== Gallus gallus MRPS25, L51_S25_CI-B8 domain-containing protein [E1BSI6] ==

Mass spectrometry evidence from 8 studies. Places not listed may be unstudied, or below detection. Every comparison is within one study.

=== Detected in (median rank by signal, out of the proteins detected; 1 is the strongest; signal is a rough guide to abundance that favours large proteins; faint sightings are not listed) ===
- chondrogenic micromass culture — #1400 of 5900 (1 study)
- midbrain — #1700 of 5800 (1 study)
- DT40 cells — #2500 of 5100 (2 studies, 2400 to 2600)
- bursa of Fabricius (Gallus gallus with Reticuloendotheliosis virus) — #3200 of 5600 (1 study)
- liver — #3400 of 5300 (1 study)
- brain — #4200 of 6300 (1 study)

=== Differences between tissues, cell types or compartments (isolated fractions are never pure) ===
- migrasomes (trypsin) vs cell body — Gallus gallus embryo cells — 2.7-fold higher (n=2)